**Zea mays LOC103654777 – NAD(P)-binding Rossmann-fold superfamily protein [K7U6M0]**

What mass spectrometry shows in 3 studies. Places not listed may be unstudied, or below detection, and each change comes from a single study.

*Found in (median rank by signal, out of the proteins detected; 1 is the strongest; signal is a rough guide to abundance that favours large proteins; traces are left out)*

- leaf  #330 of 1500 (2 studies, 320 to 340)

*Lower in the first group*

- leaves of popcorn maize seedlings of the osmotic-tolerant inbred line 1824-2; PEG osmotic stress vs control in tolerant line: quantified only in Tolerant control (n=3)
- leaves of popcorn maize seedlings of the osmotic-sensitive inbred line 1877-3; PEG osmotic stress vs control in sensitive line: 4.2-fold (n=3)